== PC P-16:0_16:0 ==

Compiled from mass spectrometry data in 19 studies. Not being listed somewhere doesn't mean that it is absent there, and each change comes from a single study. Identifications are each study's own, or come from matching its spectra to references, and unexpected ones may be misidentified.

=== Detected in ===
- blood plasma (Mus musculus)  5 studies
- blood plasma (Homo sapiens)  2 studies
- right ventricle (Ovis aries)  2 studies
- 1771 cells (Canis lupus familiaris)  1 study
- 17CM98 cells (Canis lupus familiaris)  1 study
- Abram cells (Canis lupus familiaris)  1 study
- Bliley cells (Canis lupus familiaris)  1 study
- CML10C2 cells (Canis lupus familiaris)  1 study
- CML6M cells (Canis lupus familiaris)  1 study
- CMT12 cells (Canis lupus familiaris)  1 study
- CMT27 cells (Canis lupus familiaris)  1 study
- CTAC cells (Canis lupus familiaris)  1 study
- DH82 cells (Canis lupus familiaris)  1 study
- Den-HSA cells (Canis lupus familiaris)  1 study
- Gracie cells (Canis lupus familiaris)  1 study
- HMPOS cells (Canis lupus familiaris)  1 study
- Jones cells (Canis lupus familiaris)  1 study
- Nike cells (Canis lupus familiaris)  1 study
- OS24 cells (Canis lupus familiaris)  1 study
- OSA8 cells (Canis lupus familiaris)  1 study
- PARKS cells (Canis lupus familiaris)  1 study
- SB cells (Canis lupus familiaris)  1 study
- STSA-1 cells (Canis lupus familiaris)  1 study
- Tyler1 cells (Canis lupus familiaris)  1 study
- Yamane cells (Canis lupus familiaris)  1 study
- blood serum (Homo sapiens)  1 study
- subcutaneous adipose tissue (Homo sapiens)  1 study
- visceral adipose tissue (Homo sapiens)  1 study
- aortic valve (Homo sapiens)  1 study
- U2OS cells (Homo sapiens)  1 study
- HT-1080 cells (Homo sapiens)  1 study
- heart (Mus musculus)  1 study
- ear skin (Mus musculus)  1 study
- heart ventricle (Mus musculus)  1 study

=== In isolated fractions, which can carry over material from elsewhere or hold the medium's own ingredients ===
- skeletal muscle, mitochondria (Homo sapiens)  1 study
- kidney cortex, mitochondria (Rattus norvegicus)  1 study

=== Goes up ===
- adipose tissue of wild-caught male Mozambique tilapia from Loskop Dam | pansteatitis vs healthy, in males | 4.6x (n=9)
- ventricles of 26-week-old female mice | dilated cardiomyopathy vs non-transgenic, both on standard chow | 2.1x (n=8)
- ventricles of 26-week-old male mice | dilated cardiomyopathy vs non-transgenic, both on standard chow | 2.1x (n=7)

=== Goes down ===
- EDTA blood plasma of 10-month-old male db/db mice vs EDTA blood plasma of 10-month-old male db/m mice | db/db diabetic vs db/m control, both at daytime (ZT5) | 2.7x (n=4)
- EDTA blood plasma of 10-month-old male db/db mice vs EDTA blood plasma of 10-month-old male db/m mice | db/db diabetic vs db/m control, both at night (ZT17) | 3.7x (n=3)
- blood plasma of adult male FVB/NJ mice | streptozotocin-induced diabetes (16 weeks) vs non-diabetic vehicle | 2.4x (n=6)
- right ventricle heart tissue of near-term fetal and newborn sheep | newborn (day of birth) vs near-term fetus (gestational day 142) | 1.8x (n=7)